Title: Caenorhabditis elegans gsp-4, Serine/threonine-protein phosphatase PP1-delta

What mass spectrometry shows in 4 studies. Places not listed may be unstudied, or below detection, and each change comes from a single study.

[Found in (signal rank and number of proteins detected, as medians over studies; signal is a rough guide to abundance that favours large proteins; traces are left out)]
* adult worm: rank 1200 of 2100 (1 study)
* whole organism: rank 1900 of 5300 (1 study)
* whole animal: rank 2300 of 4300 (1 study)

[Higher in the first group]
* adult day 10 vs adult day 5 [single whole adult Caenorhabditis elegans worms]: 3.8× (n=10)
* metformin (100 mM) vs untreated, in wild-type worms [whole wild-type Caenorhabditis elegans worms grown on E. coli]: 1.7× (n=3)

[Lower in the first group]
* adult day 5 vs adult day 1 [single whole adult Caenorhabditis elegans worms]: 4.1× (n=11)